Title: LPC 0:0_20:2

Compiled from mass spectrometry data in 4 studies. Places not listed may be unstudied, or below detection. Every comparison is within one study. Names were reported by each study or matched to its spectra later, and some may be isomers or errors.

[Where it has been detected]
• blood plasma (Homo sapiens)  2 studies
• blood plasma (Mus musculus)  1 study

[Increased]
• human feces; colorectal cancer vs healthy controls: 2.7-fold (n=30)